Glycine max LOC100777928 Uncharacterized protein

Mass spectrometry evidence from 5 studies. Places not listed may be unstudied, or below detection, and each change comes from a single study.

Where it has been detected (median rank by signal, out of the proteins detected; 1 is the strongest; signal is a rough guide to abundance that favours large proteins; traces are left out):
- root | rank 240 of 5500 (1 study)
- tofu | rank 180 of 1300 (1 study)
- miso (microbial community with Glycine max) | rank 280 of 1200 (1 study)
- tempeh (microbial community with Glycine max) | rank 360 of 1100 (1 study)
- alternative protein food | rank 910 of 4300 (1 study)
- leaf | rank 710 of 1800 (2 studies, 210 to 1200)